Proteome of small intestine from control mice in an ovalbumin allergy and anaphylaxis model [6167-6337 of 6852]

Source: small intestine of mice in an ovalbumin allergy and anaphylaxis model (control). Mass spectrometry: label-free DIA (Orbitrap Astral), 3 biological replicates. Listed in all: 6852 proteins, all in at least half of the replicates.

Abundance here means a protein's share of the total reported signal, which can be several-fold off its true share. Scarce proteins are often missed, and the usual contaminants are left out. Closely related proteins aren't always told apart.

- Lama1 (Laminin subunit alpha-1) [P19137] [8.3 ppm]
- Phyhd1 (Phytanoyl-CoA dioxygenase domain-containing protein 1) [Q9DB26] [8.3 ppm]
- Abhd5 (1-acylglycerol-3-phosphate O-acyltransferase ABHD5) [Q9DBL9] [8.3 ppm]
- Fam83e (Protein FAM83E) [Q80XS7] [8.3 ppm]
- Atp1a3 (Sodium/potassium-transporting ATPase subunit alpha-3) [Q6PIC6] [8.3 ppm]
- Rif1 (Telomere-associated protein RIF1) [Q6PR54] [8.3 ppm]
- Atrnl1 (Attractin-like protein 1) [Q6A051] [8.3 ppm, seen in 2 of 3]
- Slc2a3 (Solute carrier family 2, facilitated glucose transporter member 3) [P32037] [8.3 ppm]
- Chpt1 (Cholinephosphotransferase 1) [Q8C025] [8.3 ppm, seen in 2 of 3]
- Frmd8 (FERM domain-containing protein 8) [Q3UFK8] [8.3 ppm]
- Yy1 (Transcriptional repressor protein YY1) [Q00899] [8.3 ppm, seen in 2 of 3]
- Tbc1d5 (TBC1 domain family member 5) [Q80XQ2] [8.3 ppm]
- Fam151b (Protein FAM151B) [D3YUE4] [8.3 ppm]
- Nol4l (Nucleolar protein 4-like) [Q6DIB4] [8.3 ppm, seen in 2 of 3]
- Dusp23 (Dual specificity protein phosphatase 23) [Q6NT99] [8.2 ppm]
- Irf2 (Interferon regulatory factor 2) [P23906] [8.2 ppm]
- Ddhd1 (Phospholipase DDHD1) [Q80YA3] [8.2 ppm]
- Jmy (Junction-mediating and -regulatory protein) [Q9QXM1] [8.2 ppm]
- Abcd4 (Lysosomal cobalamin transporter ABCD4) [O89016] [8.2 ppm]
- Mab21l2 (Protein mab-21-like 2) [Q8BPP1] [8.2 ppm]
- Riok1 (Serine/threonine-protein kinase RIO1) [Q922Q2] [8.2 ppm]
- Synrg (Synergin gamma) [Q5SV85] [8.2 ppm]
- Epm2aip1 (EPM2A-interacting protein 1) [Q8VEH5] [8.2 ppm]
- Cmss1 (Protein CMSS1) [Q9CZT6] [8.2 ppm, seen in 2 of 3]
- Ano1 (Anoctamin-1) [Q8BHY3] [8.2 ppm]
- Yif1b (Protein YIF1B) [Q9CX30] [8.1 ppm]
- Smg5 (Nonsense-mediated mRNA decay factor SMG5) [Q6ZPY2] [8.1 ppm]
- Mpv17 (Mitochondrial inner membrane protein Mpv17) [P19258] [8.1 ppm]
- Taf1 (Transcription initiation factor TFIID subunit 1) [Q80UV9] [8.1 ppm]
- Relb (Transcription factor RelB) [Q04863] [8.1 ppm]
- Syn1 (Synapsin-1) [O88935] [8.1 ppm]
- F13b (Coagulation factor XIII B chain) [Q07968] [8.1 ppm]
- Slc38a2 (Sodium-coupled neutral amino acid symporter 2) [Q8CFE6] [8.1 ppm]
- Cactin (Splicing factor Cactin) [Q9CS00] [8.1 ppm]
- Ift20 (Intraflagellar transport protein 20 homolog) [Q61025] [8.1 ppm]
- Rai14 (Ankycorbin) [Q9EP71] [8.1 ppm]
- Rasa2 (Ras GTPase-activating protein 2) [P58069] [8.1 ppm]
- C1ra (Complement C1r-A subcomponent) [Q8CG16] [8.1 ppm]
- Bloc1s1 (Biogenesis of lysosome-related organelles complex 1 subunit 1) [O55102] [8.1 ppm, seen in 2 of 3]
- Casp9 (Caspase-9) [Q8C3Q9] [8.1 ppm]
- Abl1 (Tyrosine-protein kinase ABL1) [P00520] [8.1 ppm]
- Tmem161a (Transmembrane protein 161A) [Q8VCA6] [8.1 ppm]
- Wdfy3 (WD repeat and FYVE domain-containing protein 3) [Q6VNB8] [8.1 ppm]
- Washc2 (WASH complex subunit 2) [Q6PGL7] [8.1 ppm, seen in 2 of 3]
- Ttc1 (Tetratricopeptide repeat protein 1) [Q91Z38] [8 ppm]
- Tnfaip8l3 (Tumor necrosis factor alpha-induced protein 8-like protein 3) [Q3TBL6] [8 ppm]
- Chek2 (Serine/threonine-protein kinase Chk2) [Q9Z265] [8 ppm]
- Usp16 (Ubiquitin carboxyl-terminal hydrolase 16) [Q99LG0] [8 ppm]
- Xrcc1 (DNA repair protein XRCC1) [Q60596] [8 ppm]
- Psmg4 (Proteasome assembly chaperone 4) [P0C7N9] [8 ppm, seen in 2 of 3]
- Fam185a (Protein FAM185A) [Q7TPD2] [7.9 ppm]
- Nfix (Nuclear factor 1 X-type) [P70257] [7.9 ppm]
- Ccdc43 (Coiled-coil domain-containing protein 43) [Q9CR29] [7.9 ppm]
- Eaf1 (ELL-associated factor 1) [Q9D4C5] [7.9 ppm]
- Ptprs (Receptor-type tyrosine-protein phosphatase S) [B0V2N1] [7.9 ppm]
- Pkp4 (Plakophilin-4) [Q68FH0] [7.9 ppm]
- Vti1a (Vesicle transport through interaction with t-SNAREs homolog 1A) [O89116] [7.9 ppm]
- Amn (Protein amnionless) [Q99JB7] [7.9 ppm]
- Gmip (GEM-interacting protein) [Q6PGG2] [7.9 ppm]
- Bud23 (18S rRNA (guanine-N(7))-methyltransferase) [Q9CY21] [7.9 ppm, seen in 2 of 3]
- F9 (Coagulation factor IX) [P16294] [7.9 ppm]
- Kcnq1 (Potassium voltage-gated channel subfamily KQT member 1) [P97414] [7.9 ppm]
- Ylpm1 (YLP motif-containing protein 1) [Q9R0I7] [7.8 ppm]
- Zftraf1 (Zinc finger TRAF-type-containing protein 1) [P0DW87] [7.8 ppm, seen in 2 of 3]
- Ccnl2 (Cyclin-L2) [Q9JJA7] [7.8 ppm, seen in 2 of 3]
- Tmem164 (Transmembrane protein 164) [Q6PHN7] [7.8 ppm]
- Sgsm3 (Small G protein signaling modulator 3) [Q8VCZ6] [7.8 ppm]
- Actr5 (Actin-related protein 5) [Q80US4] [7.8 ppm, seen in 2 of 3]
- Tyw5 (tRNA wybutosine-synthesizing protein 5) [A2RSX7] [7.8 ppm, seen in 2 of 3]
- Cd302 (CD302 antigen) [Q9DCG2] [7.8 ppm]
- Nsa2 (Ribosome biogenesis protein NSA2 homolog) [Q9CR47] [7.8 ppm]
- Pcsk1 (Neuroendocrine convertase 1) [P63239] [7.8 ppm]
- Tspan4 (Tetraspanin-4) [Q9DCK3] [7.8 ppm]
- Cpn2 (Carboxypeptidase N subunit 2) [Q9DBB9] [7.8 ppm]
- Tmem209 (Transmembrane protein 209) [Q8BRG8] [7.8 ppm]
- Tent5a (Terminal nucleotidyltransferase 5A) [D3Z5S8] [7.8 ppm]
- Iqsec1 (IQ motif and SEC7 domain-containing protein 1) [Q8R0S2] [7.8 ppm]
- Srgap2 (SLIT-ROBO Rho GTPase-activating protein 2) [Q91Z67] [7.8 ppm, seen in 2 of 3]
- Slc30a9 (Proton-coupled zinc antiporter SLC30A9, mitochondrial) [Q5IRJ6] [7.8 ppm]
- Lrrc75a (Leucine-rich repeat-containing protein 75A) [Q7TSF4] [7.7 ppm]
- Ocrl (Inositol polyphosphate 5-phosphatase OCRL) [Q6NVF0] [7.7 ppm]
- Suz12 (Polycomb protein Suz12) [Q80U70] [7.7 ppm, seen in 2 of 3]
- Med25 (Mediator of RNA polymerase II transcription subunit 25) [Q8VCB2] [7.7 ppm]
- Arhgap26 (Rho GTPase-activating protein 26) [Q6ZQ82] [7.7 ppm, seen in 2 of 3]
- Cnst (Consortin) [Q8CBC4] [7.7 ppm]
- Sh2b1 (SH2B adapter protein 1) [Q91ZM2] [7.7 ppm, seen in 2 of 3]
- Elp6 (Elongator complex protein 6) [Q8BK75] [7.7 ppm]
- Sesn1 (Sestrin-1) [P58006] [7.7 ppm]
- Rps6kb2 (Ribosomal protein S6 kinase beta-2) [Q9Z1M4] [7.7 ppm, seen in 2 of 3]
- Wdr41 (WD repeat-containing protein 41) [Q3UDP0] [7.6 ppm]
- Ncf1 (Neutrophil cytosol factor 1) [Q09014] [7.6 ppm]
- Bend7 (BEN domain-containing protein 7) [Q8BSV3] [7.6 ppm]
- Dpy19l1 (Protein C-mannosyl-transferase DPY19L1) [A6X919] [7.6 ppm]
- Plekha1 (Pleckstrin homology domain-containing family A member 1) [Q8BUL6] [7.6 ppm]
- Dgke (Diacylglycerol kinase epsilon) [Q9R1C6] [7.6 ppm]
- Tia1 (Cytotoxic granule associated RNA binding protein TIA1) [P52912] [7.6 ppm]
- Rps6ka5 (Ribosomal protein S6 kinase alpha-5) [Q8C050] [7.6 ppm]
- Far1 (Fatty acyl-CoA reductase 1) [Q922J9] [7.6 ppm]
- Hacl1 (2-hydroxyacyl-CoA lyase 1) [Q9QXE0] [7.6 ppm]
- Ppm1f (Protein phosphatase 1F) [Q8CGA0] [7.6 ppm]
- Brms1 (Breast cancer metastasis-suppressor 1 homolog) [Q99N20] [7.6 ppm]
- Arg1 (Arginase-1) [Q61176] [7.6 ppm, seen in 2 of 3]
- Dhx57 (Putative ATP-dependent RNA helicase DHX57) [Q6P5D3] [7.6 ppm]
- Zfyve26 (Zinc finger FYVE domain-containing protein 26) [Q5DU37] [7.6 ppm]
- Fastkd5 (FAST kinase domain-containing protein 5, mitochondrial) [Q7TMV3] [7.6 ppm]
- Xiap (E3 ubiquitin-protein ligase XIAP) [Q60989] [7.6 ppm]
- Fam120c (Constitutive coactivator of PPAR-gamma-like protein 2) [Q8C3F2] [7.5 ppm]
- Kbtbd2 (Kelch repeat and BTB domain-containing protein 2) [G3X9X1] [7.5 ppm]
- Klhl22 (Kelch-like protein 22) [Q99JN2] [7.5 ppm]
- Esf1 (ESF1 homolog) [Q3V1V3] [7.5 ppm]
- Gabpb2 (GA-binding protein subunit beta-2) [P81069] [7.5 ppm]
- Osbpl5 (Oxysterol-binding protein-related protein 5) [Q9ER64] [7.5 ppm]
- Rab34 (Ras-related protein Rab-34) [Q64008] [7.5 ppm]
- Polr1f (DNA-directed RNA polymerase I subunit RPA43) [Q78WZ7] [7.5 ppm, seen in 2 of 3]
- Pik3cb (Phosphatidylinositol 4,5-bisphosphate 3-kinase catalytic subunit beta isoform) [Q8BTI9] [7.5 ppm]
- Lnx1 (E3 ubiquitin-protein ligase LNX) [O70263] [7.5 ppm, seen in 2 of 3]
- Homer1 (Homer protein homolog 1) [Q9Z2Y3] [7.5 ppm]
- Abhd17b (Alpha/beta hydrolase domain-containing protein 17B) [Q7M759] [7.5 ppm]
- Alpl (Alkaline phosphatase, tissue-nonspecific isozyme) [P09242] [7.4 ppm]
- Tmem62 (Transmembrane protein 62) [Q8BXJ9] [7.4 ppm]
- Abca8b (ABC-type organic anion transporter ABCA8B) [Q8K440] [7.4 ppm, seen in 2 of 3]
- Dclk1 (Serine/threonine-protein kinase DCLK1) [Q9JLM8] [7.4 ppm]
- Dnmt3a (DNA (cytosine-5)-methyltransferase 3A) [O88508] [7.4 ppm]
- Mfsd9 (Major facilitator superfamily domain-containing protein 9) [Q8C0T7] [7.4 ppm, seen in 2 of 3]
- Sarg (Specifically androgen-regulated gene protein) [Q8BI29] [7.4 ppm]
- Naa11 (N-alpha-acetyltransferase 11) [Q3UX61] [7.4 ppm, seen in 2 of 3]
- Cdk8 (Cyclin-dependent kinase 8) [Q8R3L8] [7.4 ppm]
- Setdb1 (Histone-lysine N-methyltransferase SETDB1) [O88974] [7.4 ppm]
- Hax1 (HCLS1-associated protein X-1) [O35387] [7.3 ppm]
- Tmem135 (Transmembrane protein 135) [Q9CYV5] [7.3 ppm]
- Ceacam18 (Cell adhesion molecule CEACAM18) [Q9D871] [7.3 ppm]
- Tsc1 (Hamartin) [Q9EP53] [7.3 ppm]
- Dennd5b (DENN domain-containing protein 5B) [A2RSQ0] [7.3 ppm]
- Casd1 (N-acetylneuraminate (7)9-O-acetyltransferase) [Q7TN73] [7.3 ppm]
- Itgae (Integrin alpha-E) [Q60677] [7.3 ppm, seen in 2 of 3]
- Igsf8 (Immunoglobulin superfamily member 8) [Q8R366] [7.3 ppm]
- Abcb1b (ATP-dependent translocase ABCB1) [P06795] [7.3 ppm]
- Trim36 (E3 ubiquitin-protein ligase Trim36) [Q80WG7] [7.3 ppm]
- Arhgef38 (Rho guanine nucleotide exchange factor 38) [Q80VK6] [7.2 ppm]
- Cartpt (Cocaine- and amphetamine-regulated transcript protein) [P56388] [7.2 ppm]
- Trmt44 (Probable tRNA (uracil-O(2)-)-methyltransferase) [Q9D2Q2] [7.2 ppm]
- Gid4 (Glucose-induced degradation protein 4 homolog) [Q9CPY6] [7.2 ppm]
- Epb42 (Protein 4.2) [P49222] [7.2 ppm]
- Med4 (Mediator of RNA polymerase II transcription subunit 4) [Q9CQA5] [7.2 ppm]
- Ankzf1 (tRNA endonuclease ANKZF1) [Q80UU1] [7.2 ppm]
- Kif3b (Kinesin-like protein KIF3B) [Q61771] [7.2 ppm]
- Pla2g6 (85/88 kDa calcium-independent phospholipase A2) [P97819] [7.1 ppm]
- Nf2 (Merlin) [P46662] [7.1 ppm, seen in 2 of 3]
- Pbld1 (Phenazine biosynthesis-like domain-containing protein 1) [Q9DCG6] [7.1 ppm, seen in 2 of 3]
- Evpl (Envoplakin) [Q9D952] [7.1 ppm]
- Khnyn (Protein KHNYN) [Q80U38] [7.1 ppm]
- B3GNT2 (N-acetyllactosaminide beta-1,3-N-acetylglucosaminyltransferase 2) [Q9Z222] [7.1 ppm, seen in 2 of 3]
- Pex12 (Peroxisome assembly protein 12) [Q8VC48] [7.1 ppm, seen in 2 of 3]
- Rhbdd1 (Rhomboid-related protein 4) [Q8BHC7] [7.1 ppm]
- Ercc4 (DNA repair endonuclease XPF) [Q9QZD4] [7 ppm]
- Vps37b (Vacuolar protein sorting-associated protein 37B) [Q8R0J7] [7 ppm]
- Fem1b (Protein fem-1 homolog B) [Q9Z2G0] [7 ppm]
- Med7 (Mediator of RNA polymerase II transcription subunit 7) [Q9CZB6] [7 ppm, seen in 2 of 3]
- Plscr1 (Phospholipid scramblase 1) [Q9JJ00] [7 ppm]
- Ddx31 (ATP-dependent DNA helicase DDX31) [Q6NZQ2] [7 ppm]
- Cdc27 (Cell division cycle protein 27 homolog) [A2A6Q5] [7 ppm]
- Apod (Apolipoprotein D) [P51910] [7 ppm, seen in 2 of 3]
- Pcmtd1 (Protein-L-isoaspartate O-methyltransferase domain-containing protein 1) [P59913] [7 ppm, seen in 2 of 3]
- Ngfr (Tumor necrosis factor receptor superfamily member 16) [Q9Z0W1] [7 ppm]
- Ap5z1 (AP-5 complex subunit zeta-1) [Q3U829] [7 ppm]
- Hebp2 (Heme-binding protein 2) [Q9WU63] [7 ppm]
- Nme4 (Nucleoside diphosphate kinase, mitochondrial) [Q9WV84] [6.9 ppm]
- Cbr2 (Carbonyl reductase [NADPH] 2) [P08074] [6.9 ppm, seen in 2 of 3]
- Vps54 (Vacuolar protein sorting-associated protein 54) [Q5SPW0] [6.9 ppm]
- Bloc1s2 (Biogenesis of lysosome-related organelles complex 1 subunit 2) [Q9CWG9] [6.9 ppm]
- Saa2 (Serum amyloid A-2 protein) [P05367] [6.9 ppm, seen in 2 of 3]